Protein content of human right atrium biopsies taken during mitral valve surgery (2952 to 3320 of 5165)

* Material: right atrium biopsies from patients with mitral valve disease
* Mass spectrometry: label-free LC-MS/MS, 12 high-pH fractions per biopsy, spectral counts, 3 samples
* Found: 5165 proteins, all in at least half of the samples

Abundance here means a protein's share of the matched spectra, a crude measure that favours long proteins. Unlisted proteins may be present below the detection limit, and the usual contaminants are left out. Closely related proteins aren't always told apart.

Rank	Symbol	Accession	Protein	Abundance (ppm)	Seen in
2952	SNRPB2	P08579	U2 small nuclear ribonucleoprotein B''	41	3/3
2953	LSM6	P62312	U6 snRNA-associated Sm-like protein LSm6	41	3/3
2954	SSH3	Q8TE77	Protein phosphatase Slingshot homolog 3	41	3/3
2955	SNTB1	Q13884	Beta-1-syntrophin	41	3/3
2956	FETUB	Q9UGM5	Fetuin-B	41	3/3
2957	ZFAND1	Q8TCF1	AN1-type zinc finger protein 1	41	3/3
2958	MOB2	Q70IA6	MOB kinase activator 2	41	3/3
2959	CEP131	Q9UPN4	Centrosomal protein of 131 kDa	41	3/3
2960	MTA1	Q13330	Metastasis-associated protein MTA1	41	3/3
2961	PPP2R5E	Q16537	Serine/threonine-protein phosphatase 2A 56 kDa regulatory subunit epsilon isoform	41	3/3
2962	IGHV1-18	A0A0C4DH31	Immunoglobulin heavy variable 1-18	41	3/3
2963	CASK	O14936	Peripheral plasma membrane protein CASK	41	3/3
2964	SELENOO	Q9BVL4	Protein adenylyltransferase SelO, mitochondrial	41	3/3
2965	ARL2	P36404	ADP-ribosylation factor-like protein 2	41	3/3
2966	BAG1	Q99933	BAG family molecular chaperone regulator 1	41	3/3
2967	NUDT16	Q96DE0	U8 snoRNA-decapping enzyme	41	3/3
2968	NDUFA3	O95167	NADH dehydrogenase [ubiquinone] 1 alpha subcomplex subunit 3	41	3/3
2969	YARS2	Q9Y2Z4	Tyrosine--tRNA ligase, mitochondrial	41	3/3
2970	AHNAK2	Q8IVF2	Protein AHNAK2	41	3/3
2971	TMX4	Q9H1E5	Thioredoxin-related transmembrane protein 4	40	3/3
2972	WDR82	Q6UXN9	WD repeat-containing protein 82	40	3/3
2973	ATP5MK	Q96IX5	ATP synthase F(0) complex subunit k, mitochondrial	40	3/3
2974	BTF3	P20290	Transcription factor BTF3	40	3/3
2975	DRG2	P55039	Developmentally-regulated GTP-binding protein 2	40	3/3
2976	NUDT21	O43809	Cleavage and polyadenylation specificity factor subunit 5	40	3/3
2977	TBC1D9B	Q66K14	TBC1 domain family member 9B	40	3/3
2978	GSTZ1	O43708	Maleylacetoacetate isomerase	40	3/3
2979	MEMO1	Q9Y316	Protein MEMO1	40	3/3
2980	TRMT61B	Q9BVS5	tRNA (adenine(58)-N(1))-methyltransferase, mitochondrial	40	3/3
2981	PXDNL	A1KZ92	Probable oxidoreductase PXDNL	40	3/3
2982	ANP32B	Q92688	Acidic leucine-rich nuclear phosphoprotein 32 family member B	40	3/3
2983	BPNT2	Q9NX62	Golgi-resident adenosine 3',5'-bisphosphate 3'-phosphatase	40	3/3
2984	VPS25	Q9BRG1	Vacuolar protein-sorting-associated protein 25	40	3/3
2985	PTPRS	Q13332	Receptor-type tyrosine-protein phosphatase S	40	3/3
2986	ARPIN	Q7Z6K5	Arpin	40	3/3
2987	MPP1	Q00013	55 kDa erythrocyte membrane protein	40	3/3
2988	ARSB	P15848	Arylsulfatase B	40	3/3
2989	MAD1L1	Q9Y6D9	Mitotic spindle assembly checkpoint protein MAD1	40	3/3
2990	AP1B1	Q10567	AP-1 complex subunit beta-1	40	3/3
2991	GAPVD1	Q14C86	GTPase-activating protein and VPS9 domain-containing protein 1	40	3/3
2992	PRCP	P42785	Lysosomal Pro-X carboxypeptidase	40	3/3
2993	ZMPSTE24	O75844	CAAX prenyl protease 1 homolog	40	3/3
2994	PTPRC	P08575	Receptor-type tyrosine-protein phosphatase C	40	3/3
2995	NBAS	A2RRP1	NBAS subunit of NRZ tethering complex	40	3/3
2996	PI4KA	P42356	Phosphatidylinositol 4-kinase alpha	40	3/3
2997	SBF1	O95248	Myotubularin-related protein 5	40	3/3
2998	UBE3C	Q15386	Ubiquitin-protein ligase E3C	40	3/3
2999	PAIP1	Q9H074	Polyadenylate-binding protein-interacting protein 1	40	3/3
3000	ACOX3	O15254	Peroxisomal acyl-coenzyme A oxidase 3	40	3/3
3001	PRPF40A	O75400	Pre-mRNA-processing factor 40 homolog A	40	3/3
3002	PSMB8	P28062	Proteasome subunit beta type-8	40	3/3
3003	RHEB	Q15382	GTP-binding protein Rheb	40	3/3
3004	FARS2	O95363	Phenylalanine--tRNA ligase, mitochondrial	40	3/3
3005	ABCD3	P28288	ATP-binding cassette sub-family D member 3	39	2/3
3006	DAP	P51397	Death-associated protein 1	39	3/3
3007	GDE1	Q9NZC3	Glycerophosphodiester phosphodiesterase 1	39	3/3
3008	CTCF	P49711	Transcriptional repressor CTCF	39	3/3
3009	ACP6	Q9NPH0	Lysophosphatidic acid phosphatase type 6	39	3/3
3010	PKIG	Q9Y2B9	cAMP-dependent protein kinase inhibitor gamma	39	3/3
3011	ZC3HAV1L	Q96H79	Zinc finger CCCH-type antiviral protein 1-like	39	3/3
3012	NDE1	Q9NXR1	Nuclear distribution protein nudE homolog 1	39	3/3
3013	NUDCD2	Q8WVJ2	NudC domain-containing protein 2	39	3/3
3014	IGHV3-30-5	P0DP03	Immunoglobulin heavy variable 3-30-5	39	3/3
3015	HLA-A	P04439	HLA class I histocompatibility antigen, A alpha chain	39	3/3
3016	SBK3	P0C264	Uncharacterized serine/threonine-protein kinase SBK3	39	3/3
3017	PSMB10	P40306	Proteasome subunit beta type-10	39	3/3
3018	ARMC10	Q8N2F6	Armadillo repeat-containing protein 10	39	3/3
3019	PACSIN1	Q9BY11	Protein kinase C and casein kinase substrate in neurons protein 1	39	3/3
3020	RECK	O95980	Reversion-inducing cysteine-rich protein with Kazal motifs	38	3/3
3021	CA3	P07451	Carbonic anhydrase 3	38	3/3
3022	FAM50A	Q14320	Protein FAM50A	38	3/3
3023	REPS1	Q96D71	RalBP1-associated Eps domain-containing protein 1	38	3/3
3024	CHMP4A	Q9BY43	Charged multivesicular body protein 4a	38	3/3
3025	GMPR	P36959	GMP reductase 1	38	3/3
3026	PPP3R1	P63098	Calcineurin subunit B type 1	38	3/3
3027	SCN7A	Q01118	Sodium channel protein type 7 subunit alpha	38	3/3
3028	MX1	P20591	Interferon-induced GTP-binding protein Mx1	38	3/3
3029	C12orf57	Q99622	Protein C10	38	3/3
3030	H1-1	Q02539	Histone H1.1	38	3/3
3031	TOMM20	Q15388	Mitochondrial import receptor subunit TOM20 homolog	38	3/3
3032	VAT1L	Q9HCJ6	Synaptic vesicle membrane protein VAT-1 homolog-like	38	3/3
3033	SLC25A46	Q96AG3	Mitochondrial outer membrane protein SLC25A46	38	3/3
3034	CBX3	Q13185	Chromobox protein homolog 3	38	3/3
3035	LRRC14B	A6NHZ5	Leucine-rich repeat-containing protein 14B	38	3/3
3036	MICAL3	Q7RTP6	[F-actin]-monooxygenase MICAL3	38	3/3
3037	CCDC9B	Q6ZUT6	Coiled-coil domain-containing protein 9B	38	3/3
3038	IGHV6-1	A0A0B4J1U7	Immunoglobulin heavy variable 6-1	38	3/3
3039	MRPS30	Q9NP92	Large ribosomal subunit protein mL65	38	3/3
3040	IGKV2-24	A0A0C4DH68	Immunoglobulin kappa variable 2-24	38	3/3
3041	SETD7	Q8WTS6	Histone-lysine N-methyltransferase SETD7	38	3/3
3042	CCDC69	A6NI79	Coiled-coil domain-containing protein 69	38	3/3
3043	IMPACT	Q9P2X3	Protein IMPACT	38	3/3
3044	IGLC7	A0M8Q6	Immunoglobulin lambda constant 7	38	3/3
3045	NUB1	Q9Y5A7	NEDD8 ultimate buster 1	38	3/3
3046	YBX3	P16989	Y-box-binding protein 3	38	3/3
3047	MYO1D	O94832	Unconventional myosin-Id	38	3/3
3048	HTATIP2	Q9BUP3	Protein HTATIP2	38	3/3
3049	MTPAP	Q9NVV4	Poly(A) RNA polymerase, mitochondrial	38	3/3
3050	SMARCA2	P51531	SWI/SNF-related matrix-associated actin-dependent regulator of chromatin subfamily A member 2	38	3/3
3051	MRPL48	Q96GC5	Large ribosomal subunit protein mL48	38	3/3
3052	TAOK1	Q7L7X3	Serine/threonine-protein kinase TAO1	38	3/3
3053	PIR	O00625	Pirin	38	3/3
3054	SMAP	O00193	Small acidic protein	38	3/3
3055	OSBPL1A	Q9BXW6	Oxysterol-binding protein-related protein 1	38	3/3
3056	TEX2	Q8IWB9	Testis-expressed protein 2	38	3/3
3057	SRP54	P61011	Signal recognition particle subunit SRP54	38	3/3
3058	GPAT3	Q53EU6	Glycerol-3-phosphate acyltransferase 3	38	3/3
3059	SNRPF	P62306	Small nuclear ribonucleoprotein F	38	3/3
3060	NPC2	P61916	NPC intracellular cholesterol transporter 2	38	3/3
3061	MAGOHB	Q96A72	Protein mago nashi homolog 2	38	3/3
3062	CPSF7	Q8N684	Cleavage and polyadenylation specificity factor subunit 7	38	3/3
3063	MUL1	Q969V5	Mitochondrial ubiquitin ligase activator of NFKB 1	38	3/3
3064	CPN2	P22792	Carboxypeptidase N subunit 2	38	3/3
3065	EFL1	Q7Z2Z2	Elongation factor-like GTPase 1	38	3/3
3066	PODXL	O00592	Podocalyxin	38	3/3
3067	SYNJ2BP	P57105	Synaptojanin-2-binding protein	38	3/3
3068	GNB4	Q9HAV0	Guanine nucleotide-binding protein subunit beta-4	38	3/3
3069	SCRN3	Q0VDG4	Secernin-3	38	3/3
3070	TCERG1	O14776	Transcription elongation regulator 1	38	3/3
3071	ACTR1B	P42025	Beta-centractin	38	3/3
3072	WDFY1	Q8IWB7	WD repeat and FYVE domain-containing protein 1	38	3/3
3073	UBQLN1	Q9UMX0	Ubiquilin-1	38	3/3
3074	PRPF31	Q8WWY3	U4/U6 small nuclear ribonucleoprotein Prp31	38	3/3
3075	KDSR	Q06136	3-ketodihydrosphingosine reductase	38	3/3
3076	CHCHD4	Q8N4Q1	Mitochondrial intermembrane space import and assembly protein 40	38	3/3
3077	ACOX2	Q99424	Peroxisomal acyl-coenzyme A oxidase 2	38	3/3
3078	ACACA	Q13085	Acetyl-CoA carboxylase 1	38	3/3
3079	MAIP1	Q8WWC4	m-AAA protease-interacting protein 1, mitochondrial	37	3/3
3080	NQO1	P15559	NAD(P)H dehydrogenase [quinone] 1	37	3/3
3081	GUF1	Q8N442	Translation factor GUF1, mitochondrial	37	3/3
3082	ODR4	Q5SWX8	Protein odr-4 homolog	37	2/3
3083	ACAP2	Q15057	Arf-GAP with coiled-coil, ANK repeat and PH domain-containing protein 2	37	3/3
3084	ERI3	O43414	ERI1 exoribonuclease 3	37	3/3
3085	COMMD4	Q9H0A8	COMM domain-containing protein 4	37	3/3
3086	LMTK2	Q8IWU2	Serine/threonine-protein kinase LMTK2	37	3/3
3087	SCO2	O43819	Protein SCO2 homolog, mitochondrial	37	3/3
3088	MIEN1	Q9BRT3	Migration and invasion enhancer 1	37	3/3
3089	MAGT1	Q9H0U3	Dolichyl-diphosphooligosaccharide--protein glycosyltransferase subunit MAGT1	37	3/3
3090	LXN	Q9BS40	Latexin	37	3/3
3091	NUDT8	Q8WV74	Mitochondrial coenzyme A diphosphatase NUDT8	37	3/3
3092	VAMP5	O95183	Vesicle-associated membrane protein 5	36	3/3
3093	XRN2	Q9H0D6	5'-3' exoribonuclease 2	36	3/3
3094	ITGB5	P18084	Integrin beta-5	36	3/3
3095	ENY2	Q9NPA8	Transcription and mRNA export factor ENY2	36	3/3
3096	PHF5A	Q7RTV0	PHD finger-like domain-containing protein 5A	36	3/3
3097	SLC4A3	P48751	Anion exchange protein 3	36	3/3
3098	GIT1	Q9Y2X7	ARF GTPase-activating protein GIT1	36	3/3
3099	BABAM1	Q9NWV8	BRISC and BRCA1-A complex member 1	36	3/3
3100	LTBP3	Q9NS15	Latent-transforming growth factor beta-binding protein 3	36	3/3
3101	SZRD1	Q7Z422	SUZ RNA-binding domain-containing	36	3/3
3102	RSL1D1	O76021	Ribosomal L1 domain-containing protein 1	36	3/3
3103	PPP1R3G	B7ZBB8	Protein phosphatase 1 regulatory subunit 3G	36	3/3
3104	KIAA1191	Q96A73	Putative monooxygenase p33MONOX	36	3/3
3105	COA1	Q9GZY4	Cytochrome c oxidase assembly factor 1 homolog	36	3/3
3106	CDKN2AIP	Q9NXV6	CDKN2A-interacting protein	36	3/3
3107	CHCHD1	Q96BP2	Small ribosomal subunit protein mS37	36	3/3
3108	NCK1	P16333	SH2/SH3 adapter protein NCK1	36	3/3
3109	GPRIN3	Q6ZVF9	G protein-regulated inducer of neurite outgrowth 3	36	3/3
3110	TMEM177	Q53S58	Transmembrane protein 177	36	3/3
3111	UBAC1	Q9BSL1	Ubiquitin-associated domain-containing protein 1	36	3/3
3112	PDF	Q9HBH1	Peptide deformylase, mitochondrial	36	3/3
3113	UMPS	P11172	Uridine 5'-monophosphate synthase	36	3/3
3114	NR3C1	P04150	Glucocorticoid receptor	36	3/3
3115	COBLL1	Q53SF7	Cordon-bleu protein-like 1	36	3/3
3116	NDUFAF3	Q9BU61	NADH dehydrogenase [ubiquinone] 1 alpha subcomplex assembly factor 3	36	3/3
3117	NFIB	O00712	Nuclear factor 1 B-type	36	3/3
3118	SELENOM	Q8WWX9	Selenoprotein M	36	3/3
3119	RNF146	Q9NTX7	E3 ubiquitin-protein ligase RNF146	36	3/3
3120	MRPS18C	Q9Y3D5	Small ribosomal subunit protein bS18m	36	3/3
3121	PPFIA1	Q13136	Liprin-alpha-1	36	3/3
3122	IGLV1-47	P01700	Immunoglobulin lambda variable 1-47	36	3/3
3123	ESAM	Q96AP7	Endothelial cell-selective adhesion molecule	36	3/3
3124	COMMD1	Q8N668	COMM domain-containing protein 1	36	3/3
3125	AARSD1	Q9BTE6	Alanyl-tRNA editing protein Aarsd1	36	3/3
3126	VTI1B	Q9UEU0	Vesicle transport through interaction with t-SNAREs homolog 1B	36	3/3
3127	ABI3	Q9P2A4	ABI gene family member 3	36	3/3
3128	TSC2	P49815	Tuberin	36	3/3
3129	CDC5L	Q99459	Cell division cycle 5-like protein	36	3/3
3130	PLXND1	Q9Y4D7	Plexin-D1	36	3/3
3131	TUBGCP2	Q9BSJ2	Gamma-tubulin complex component 2	36	3/3
3132	DIS3L2	Q8IYB7	DIS3-like exonuclease 2	36	3/3
3133	RBCK1	Q9BYM8	RanBP-type and C3HC4-type zinc finger-containing protein 1	36	3/3
3134	TBL2	Q9Y4P3	Transducin beta-like protein 2	36	3/3
3135	CIAO3	Q9H6Q4	Cytosolic iron-sulfur assembly component 3	36	3/3
3136	RBKS	Q9H477	Ribokinase	36	3/3
3137	UROD	P06132	Uroporphyrinogen decarboxylase	36	3/3
3138	SRA1	Q9HD15	Steroid receptor RNA activator 1	36	3/3
3139	THBS3	P49746	Thrombospondin-3	36	3/3
3140	OSGEP	Q9NPF4	tRNA N6-adenosine threonylcarbamoyltransferase	36	3/3
3141	PPP1CA	P62136	Serine/threonine-protein phosphatase PP1-alpha catalytic subunit	36	3/3
3142	SIRPA	P78324	Tyrosine-protein phosphatase non-receptor type substrate 1	36	3/3
3143	TIGAR	Q9NQ88	Fructose-2,6-bisphosphatase TIGAR	36	3/3
3144	HIGD2A	Q9BW72	HIG1 domain family member 2A, mitochondrial	36	3/3
3145	IGSF1	Q8N6C5	Immunoglobulin superfamily member 1	36	3/3
3146	PAWR	Q96IZ0	PRKC apoptosis WT1 regulator protein	36	3/3
3147	RAP2C	Q9Y3L5	Ras-related protein Rap-2c	36	3/3
3148	APPL2	Q8NEU8	DCC-interacting protein 13-beta	36	3/3
3149	PTGS1	P23219	Prostaglandin G/H synthase 1	35	3/3
3150	TCEA1	P23193	Transcription elongation factor A protein 1	35	3/3
3151	SLC35A4	L0R6Q1	SLC35A4 upstream open reading frame protein	35	3/3
3152	RNF31	Q96EP0	E3 ubiquitin-protein ligase RNF31	35	3/3
3153	TMX2	Q9Y320	Thioredoxin-related transmembrane protein 2	35	3/3
3154	PIP4K2C	Q8TBX8	Phosphatidylinositol 5-phosphate 4-kinase type-2 gamma	35	3/3
3155	PEX5	P50542	Peroxisomal targeting signal 1 receptor	35	3/3
3156	COMMD3	Q9UBI1	COMM domain-containing protein 3	35	3/3
3157	FARP1	Q9Y4F1	FERM, ARHGEF and pleckstrin domain-containing protein 1	35	3/3
3158	VPS4B	O75351	Vacuolar protein sorting-associated protein 4B	35	3/3
3159	SNF8	Q96H20	Vacuolar-sorting protein SNF8	35	3/3
3160	RDH11	Q8TC12	Retinol dehydrogenase 11	35	3/3
3161	ARHGEF1	Q92888	Rho guanine nucleotide exchange factor 1	35	3/3
3162	SCLY	Q96I15	Selenocysteine lyase	35	3/3
3163	MYH1	P12882	Myosin-1	35	3/3
3164	RNF14	Q9UBS8	E3 ubiquitin-protein ligase RNF14	35	2/3
3165	TRIM4	Q9C037	E3 ubiquitin-protein ligase TRIM4	35	2/3
3166	ELP1	O95163	Elongator complex protein 1	35	2/3
3167	VPS35L	Q7Z3J2	VPS35 endosomal protein-sorting factor-like	35	2/3
3168	C1QC	P02747	Complement C1q subcomponent subunit C	34	3/3
3169	PLA2G2A	P14555	Phospholipase A2, membrane associated	34	2/3
3170	POLR2I	P36954	DNA-directed RNA polymerase II subunit RPB9	34	3/3
3171	TOMM22	Q9NS69	Mitochondrial import receptor subunit TOM22 homolog	34	3/3
3172	FBL	P22087	rRNA 2'-O-methyltransferase fibrillarin	34	3/3
3173	C19orf53	Q9UNZ5	Leydig cell tumor 10 kDa protein homolog	34	3/3
3174	MBLAC2	Q68D91	Acyl-coenzyme A thioesterase MBLAC2	34	3/3
3175	EMC7	Q9NPA0	Endoplasmic reticulum membrane protein complex subunit 7	34	3/3
3176	CLPP	Q16740	ATP-dependent Clp protease proteolytic subunit, mitochondrial	34	3/3
3177	PIP4P2	Q8N4L2	Type 2 phosphatidylinositol 4,5-bisphosphate 4-phosphatase	34	3/3
3178	ICAM1	P05362	Intercellular adhesion molecule 1	34	3/3
3179	HGFAC	Q04756	Hepatocyte growth factor activator serine protease	34	3/3
3180	COX6A1	P12074	Cytochrome c oxidase subunit 6A1, mitochondrial	34	3/3
3181	CDC42EP1	Q00587	Cdc42 effector protein 1	34	3/3
3182	SNU13	P55769	NHP2-like protein 1	34	3/3
3183	BIN3	Q9NQY0	Bridging integrator 3	34	3/3
3184	RNASE4	P34096	Ribonuclease 4	34	3/3
3185	ITGA5	P08648	Integrin alpha-5	34	3/3
3186	IKBKG	Q9Y6K9	NF-kappa-B essential modulator	34	3/3
3187	RBM8A	Q9Y5S9	RNA-binding protein 8A	34	3/3
3188	WBP11	Q9Y2W2	WW domain-binding protein 11	34	3/3
3189	GNS	P15586	N-acetylglucosamine-6-sulfatase	34	3/3
3190	RHOB	P62745	Rho-related GTP-binding protein RhoB	34	3/3
3191	PODN	Q7Z5L7	Podocan	34	3/3
3192	PCDH1	Q08174	Protocadherin-1	34	3/3
3193	SUGCT	Q9HAC7	Succinyl-CoA:glutarate CoA-transferase	34	3/3
3194	ATP2B1	P20020	Plasma membrane calcium-transporting ATPase 1	34	3/3
3195	NCDN	Q9UBB6	Neurochondrin	34	3/3
3196	SDHAF2	Q9NX18	Succinate dehydrogenase assembly factor 2, mitochondrial	34	3/3
3197	MAP4K4	O95819	Mitogen-activated protein kinase kinase kinase kinase 4	34	3/3
3198	SNRPA1	P09661	U2 small nuclear ribonucleoprotein A'	34	3/3
3199	SEC61B	P60468	Protein transport protein Sec61 subunit beta	34	3/3
3200	CALB2	P22676	Calretinin	34	2/3
3201	NTM	Q9P121	Neurotrimin	34	3/3
3202	LSM3	P62310	U6 snRNA-associated Sm-like protein LSm3	34	3/3
3203	PRNP	P04156	Major prion protein	34	3/3
3204	SUMO1	P63165	Small ubiquitin-related modifier 1	34	3/3
3205	TUBA1A	Q71U36	Tubulin alpha-1A chain	34	3/3
3206	MRPL20	Q9BYC9	Large ribosomal subunit protein bL20m	34	3/3
3207	RBM17	Q96I25	Splicing factor 45	34	3/3
3208	PKIA	P61925	cAMP-dependent protein kinase inhibitor alpha	34	3/3
3209	IGHV3-35	A0A0C4DH35	Probable non-functional immunoglobulin heavy variable 3-35	33	3/3
3210	CCDC8	Q9H0W5	Coiled-coil domain-containing protein 8	33	3/3
3211	TMEM263	Q8WUH6	Transmembrane protein 263	33	3/3
3212	PRKN	O60260	E3 ubiquitin-protein ligase parkin	33	3/3
3213	SETD3	Q86TU7	Actin-histidine N-methyltransferase	33	3/3
3214	RILPL1	Q5EBL4	RILP-like protein 1	33	3/3
3215	PLCB1	Q9NQ66	1-phosphatidylinositol 4,5-bisphosphate phosphodiesterase beta-1	33	3/3
3216	HACD2	Q6Y1H2	Very-long-chain (3R)-3-hydroxyacyl-CoA dehydratase 2	33	3/3
3217	SMARCE1	Q969G3	SWI/SNF-related matrix-associated actin-dependent regulator of chromatin subfamily E member 1	33	3/3
3218	UBE2R2	Q712K3	Ubiquitin-conjugating enzyme E2 R2	33	3/3
3219	H2AZ1	P0C0S5	Histone H2A.Z	33	3/3
3220	TP53RK	Q96S44	EKC/KEOPS complex subunit TP53RK	33	3/3
3221	TIMM8B	Q9Y5J9	Mitochondrial import inner membrane translocase subunit Tim8 B	33	3/3
3222	COPS8	Q99627	COP9 signalosome complex subunit 8	33	3/3
3223	LARP7	Q4G0J3	La-related protein 7	33	3/3
3224	TXNDC9	O14530	Thioredoxin domain-containing protein 9	33	3/3
3225	ABRAXAS2	Q15018	BRISC complex subunit Abraxas 2	33	3/3
3226	RILP	Q96NA2	Rab-interacting lysosomal protein	33	3/3
3227	LSM14A	Q8ND56	Protein LSM14 homolog A	33	3/3
3228	STK39	Q9UEW8	STE20/SPS1-related proline-alanine-rich protein kinase	33	3/3
3229	GLYR1	Q49A26	Cytokine-like nuclear factor N-PAC	33	3/3
3230	DDRGK1	Q96HY6	DDRGK domain-containing protein 1	33	3/3
3231	KCMF1	Q9P0J7	E3 ubiquitin-protein ligase KCMF1	33	3/3
3232	BABAM2	Q9NXR7	BRISC and BRCA1-A complex member 2	33	3/3
3233	PLBD2	Q8NHP8	Putative phospholipase B-like 2	33	3/3
3234	GM2A	P17900	Ganglioside GM2 activator	33	3/3
3235	ARIH2	O95376	E3 ubiquitin-protein ligase ARIH2	33	3/3
3236	ADAM10	O14672	Disintegrin and metalloproteinase domain-containing protein 10	33	3/3
3237	CPT1A	P50416	Carnitine O-palmitoyltransferase 1, liver isoform	33	3/3
3238	RWDD1	Q9H446	RWD domain-containing protein 1	33	3/3
3239	CELF1	Q92879	CUGBP Elav-like family member 1	33	3/3
3240	MAVS	Q7Z434	Mitochondrial antiviral-signaling protein	33	3/3
3241	PTN	P21246	Pleiotrophin	33	3/3
3242	SULT1A3	P0DMM9	Sulfotransferase 1A3	33	3/3
3243	TMEM126B	Q8IUX1	Complex I assembly factor TMEM126B, mitochondrial	33	3/3
3244	FAM185A	Q8N0U4	Protein FAM185A	33	3/3
3245	IFT27	Q9BW83	Intraflagellar transport protein 27 homolog	33	3/3
3246	STARD10	Q9Y365	START domain-containing protein 10	33	3/3
3247	NUDCD3	Q8IVD9	NudC domain-containing protein 3	33	3/3
3248	RBM12	Q9NTZ6	RNA-binding protein 12	33	3/3
3249	NT5DC1	Q5TFE4	5'-nucleotidase domain-containing protein 1	33	3/3
3250	PTP4A2	Q12974	Protein tyrosine phosphatase type IVA 2	33	3/3
3251	RCC1L	Q96I51	RCC1-like G exchanging factor-like protein	33	3/3
3252	TWF1	Q12792	Twinfilin-1	33	3/3
3253	GFUS	Q13630	GDP-L-fucose synthase	33	3/3
3254	ATP8A1	Q9Y2Q0	Phospholipid-transporting ATPase IA	33	3/3
3255	PLD1	Q13393	Phospholipase D1	33	3/3
3256	DPP7	Q9UHL4	Dipeptidyl peptidase 2	33	3/3
3257	HSD17B11	Q8NBQ5	Estradiol 17-beta-dehydrogenase 11	33	3/3
3258	TMED7	Q9Y3B3	Transmembrane emp24 domain-containing protein 7	32	2/3
3259	VPS13D	Q5THJ4	Intermembrane lipid transfer protein VPS13D	32	2/3
3260	PCM1	Q15154	Pericentriolar material 1 protein	32	3/3
3261	TARS2	Q9BW92	Threonine--tRNA ligase, mitochondrial	32	3/3
3262	DSC2	Q02487	Desmocollin-2	32	3/3
3263	IGFBP3	P17936	Insulin-like growth factor-binding protein 3	32	3/3
3264	PKN1	Q16512	Serine/threonine-protein kinase N1	32	3/3
3265	CADM3	Q8N126	Cell adhesion molecule 3	32	3/3
3266	ADAM17	P78536	Disintegrin and metalloproteinase domain-containing protein 17	32	3/3
3267	PIN4	Q9Y237	Peptidyl-prolyl cis-trans isomerase NIMA-interacting 4	31	3/3
3268	CASKIN2	Q8WXE0	Caskin-2	31	3/3
3269	ZNF207	O43670	BUB3-interacting and GLEBS motif-containing protein ZNF207	31	3/3
3270	NRAC	Q8N912	Nutritionally-regulated adipose and cardiac enriched protein homolog	31	3/3
3271	TSC1	Q92574	Hamartin	31	3/3
3272	IGLV8-61	A0A075B6I0	Immunoglobulin lambda variable 8-61	31	3/3
3273	SMIM12	Q96EX1	Small integral membrane protein 12	31	3/3
3274	SCAMP2	O15127	Secretory carrier-associated membrane protein 2	31	3/3
3275	NGLY1	Q96IV0	Peptide-N(4)-(N-acetyl-beta-glucosaminyl)asparagine amidase	31	3/3
3276	EPHA4	P54764	Ephrin type-A receptor 4	31	3/3
3277	IGLV1-40	P01703	Immunoglobulin lambda variable 1-40	31	3/3
3278	GULP1	Q9UBP9	PTB domain-containing engulfment adapter protein 1	31	3/3
3279	TSPO	P30536	Translocator protein	31	3/3
3280	COX7B	P24311	Cytochrome c oxidase subunit 7B, mitochondrial	31	3/3
3281	RARRES2	Q99969	Retinoic acid receptor responder protein 2	31	3/3
3282	MTREX	P42285	Exosome RNA helicase MTR4	31	3/3
3283	PNKD	Q8N490	Probable thioesterase PNKD	31	3/3
3284	EMC8	O43402	ER membrane protein complex subunit 8	31	3/3
3285	TMX1	Q9H3N1	Thioredoxin-related transmembrane protein 1	31	3/3
3286	GUCY1A1	Q02108	Guanylate cyclase soluble subunit alpha-1	31	3/3
3287	ERMP1	Q7Z2K6	Endoplasmic reticulum metallopeptidase 1	31	3/3
3288	SLTM	Q9NWH9	SAFB-like transcription modulator	31	3/3
3289	GRK2	P25098	Beta-adrenergic receptor kinase 1	31	3/3
3290	MPDZ	O75970	Multiple PDZ domain protein	31	3/3
3291	PCSK1N	Q9UHG2	ProSAAS	31	3/3
3292	POLR1C	O15160	DNA-directed RNA polymerases I and III subunit RPAC1	31	3/3
3293	PEX14	O75381	Peroxisomal membrane protein PEX14	31	3/3
3294	PPP2R3A	Q06190	Serine/threonine-protein phosphatase 2A regulatory subunit B'' subunit alpha	31	3/3
3295	MIA2	Q96PC5	Melanoma inhibitory activity protein 2	31	3/3
3296	ARFGAP3	Q9NP61	ADP-ribosylation factor GTPase-activating protein 3	31	3/3
3297	MARCKSL1	P49006	MARCKS-related protein	31	3/3
3298	MGST2	Q99735	Microsomal glutathione S-transferase 2	31	3/3
3299	SRR	Q9GZT4	Serine racemase	31	3/3
3300	LLGL1	Q15334	Lethal(2) giant larvae protein homolog 1	31	3/3
3301	VWA1	Q6PCB0	von Willebrand factor A domain-containing protein 1	31	3/3
3302	IGLV3-16	A0A075B6K0	Immunoglobulin lambda variable 3-16	31	3/3
3303	FKBP7	Q9Y680	Peptidyl-prolyl cis-trans isomerase FKBP7	31	3/3
3304	PLEKHF2	Q9H8W4	Pleckstrin homology domain-containing family F member 2	31	3/3
3305	SHC1	P29353	SHC-transforming protein 1	31	3/3
3306	DDX28	Q9NUL7	Probable ATP-dependent RNA helicase DDX28	31	3/3
3307	HDGFL2	Q7Z4V5	Hepatoma-derived growth factor-related protein 2	31	3/3
3308	RBM26	Q5T8P6	RNA-binding protein 26	31	3/3
3309	LCLAT1	Q6UWP7	Lysocardiolipin acyltransferase 1	31	3/3
3310	RAD21	O60216	Double-strand-break repair protein rad21 homolog	31	3/3
3311	SUPT5H	O00267	Transcription elongation factor SPT5	31	3/3
3312	MTMR9	Q96QG7	Myotubularin-related protein 9	31	3/3
3313	RPS29	P62273	Small ribosomal subunit protein uS14	31	3/3
3314	PM20D2	Q8IYS1	Xaa-Arg dipeptidase	31	3/3
3315	PPP6R2	O75170	Serine/threonine-protein phosphatase 6 regulatory subunit 2	31	3/3
3316	FLYWCH2	Q96CP2	FLYWCH family member 2	31	3/3
3317	BIN1	O00499	Myc box-dependent-interacting protein 1	31	3/3
3318	TBC1D5	Q92609	TBC1 domain family member 5	31	3/3
3319	OVCA2	Q8WZ82	Esterase OVCA2	31	3/3
3320	DDI2	Q5TDH0	Protein DDI1 homolog 2	31	3/3